# Polar metabolites in UQCRC1-knockout versus wild-type human HEK293T cells

UQCRC1 is a core subunit of complex III (cytochrome bc1), which reoxidises coenzyme Q in the respiratory chain. Its loss stalls electron transport, so the coenzyme Q and NADH pools become more reduced and complex II can run in reverse, using fumarate as an electron acceptor. HEK293T knockout cells made with CRISPR-Cas9 were compared with parental cells in uridine-supplemented DMEM, and polar metabolites were measured by targeted GC-MS/MS.

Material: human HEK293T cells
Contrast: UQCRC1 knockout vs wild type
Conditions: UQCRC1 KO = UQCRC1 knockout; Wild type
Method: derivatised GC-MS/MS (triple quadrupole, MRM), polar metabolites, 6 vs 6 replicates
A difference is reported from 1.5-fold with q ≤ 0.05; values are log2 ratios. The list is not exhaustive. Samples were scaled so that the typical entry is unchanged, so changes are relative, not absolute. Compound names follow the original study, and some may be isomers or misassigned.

Of 192 compounds compared, 22 were higher and 38 lower in “UQCRC1 KO” than in “Wild type”.

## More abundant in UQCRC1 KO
Succinic acid  +4.3, 6/6 agree, q=2e-16
2-Hydroxyglutaric acid  +4.1, 6/6 agree, q=2e-14
3-Hydroxyglutaric acid  +3.9, 6/6 agree, q=2e-14
Glutaric acid  +3.4, 6/6 agree, q=1e-12
Serine  +3.1, 6/6 agree, q=1e-14
Saccharopine  +2.6, 6/6 agree, q=2e-06
Lactose  +1.7, 6/6 agree, q=2e-10
Glycerol 3-phosphate  +1.6, 6/6 agree, q=7e-11
Adenine  +1.5, 6/6 agree, q=2e-09
Proline  +1.5, 6/6 agree, q=2e-11
3-Methyl-2-oxovaleric acid  +1.4, 6/6 agree, q=5e-12
GABA  +1.4, 6/6 agree, q=2e-10
Uracil  +1.4, 6/6 agree, q=5e-12
Sedoheptulose 7-phosphate  +1.4, 6/6 agree, q=3e-06
2-Oxoisovaleric acid  +1.3, 6/6 agree, q=9e-11
Mannose 6-phosphate  +1.3, 6/6 agree, q=3e-07
Glyceric acid  +1.3, 6/6 agree, q=2e-08
Xylulose  +1.3, 6/6 agree, q=0.01
Ribulose  +1.2, 6/6 agree, q=0.008
Glucose 6-phosphate  +1.2, 6/6 agree, q=2e-06
scyllo-Inositol  +1.2, 6/6 agree, q=0.0005
Glycerol 2-phosphate  +1.1, 6/6 agree, q=4e-07

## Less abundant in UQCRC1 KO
N-Acetylaspartic acid  -3.3, 6/6 agree, q=7e-11
2-Aminooctanoic acid  -3.1, 6/6 agree, q=4e-14
Aspartic acid  -3.0, 6/6 agree, q=2e-14
Dihydroxyacetone phosphate  -2.8, 6/6 agree, q=0.0003
Homocysteine  -2.7, 6/6 agree, q=3e-11
Citric acid  -2.7, 6/6 agree, q=5e-11
2-Aminopimelic acid  -2.7, 6/6 agree, q=4e-10
Isocitric acid  -2.6, 6/6 agree, q=4e-13
cis-Aconitic acid  -2.3, 6/6 agree, q=8e-12
Asparagine  -2.3, 6/6 agree, q=5e-12
Methylmalonic acid  -2.2, 6/6 agree, q=4e-10
Malic acid  -2.2, 6/6 agree, q=5e-12
Fumaric acid  -2.2, 6/6 agree, q=3e-12
Glyceraldehyde 3-phosphate  -1.9, 6/6 agree, q=0.0009
Cystathionine  -1.8, 6/6 agree, q=9e-11
3-Sulfinoalanine  -1.5, 6/6 agree, q=2e-06
N-Acetylserine  -1.5, 6/6 agree, q=9e-11
Glutamic acid  -1.5, 6/6 agree, q=2e-10
N-Acetylglutamic acid  -1.4, 6/6 agree, q=1e-09
Lathosterol  -1.4, 6/6 agree, q=3e-05
MG 18:0  -1.3, 6/6 agree, q=7e-08
Methionine sulfone  -1.3, 6/6 agree, q=9e-09
Putrescine  -1.2, 6/6 agree, q=0.001
Tryptamine  -1.2, 6/6 agree, q=2e-06
3-Hydroxyisobutyric acid  -1.1, 6/6 agree, q=9e-10
Hydroxyproline  -1.1, 6/6 agree, q=3e-10
Phosphoenolpyruvic acid  -1.1, 6/6 agree, q=3e-07
2-Aminobutyric acid  -1.0, 6/6 agree, q=5e-09
Maltose  -1.0, 6/6 agree, q=7e-06
Maleic acid  -0.8, 6/6 agree, q=0.004
N-Acetylalanine  -0.8, 6/6 agree, q=1e-05
2-Phosphoglyceric acid  -0.8, 6/6 agree, q=0.0003
Arabinose  -0.8, 6/6 agree, q=0.0002
2-Oxoglutaric acid  -0.7, 6/6 agree, q=1e-06
Alanine  -0.7, 6/6 agree, q=2e-09
Glutamic acid gamma-methyl ester  -0.7, 6/6 agree, q=0.0006
3-Dehydroshikimic acid  -0.6, 6/6 agree, q=8e-05
Threonine  -0.6, 6/6 agree, q=6e-09

Succinate, 2-hydroxyglutarate, 3-hydroxyglutarate and glutarate increase strongly, consistent with reductive stress and with fumarate being reduced to succinate. Aspartate, citrate, isocitrate, malate and fumarate fall, as is typical when respiration cannot regenerate NAD+. The method does not separate the D and L forms of 2-hydroxyglutarate. The replicates are repeat cultures of the knockout cells rather than independent knockout lines.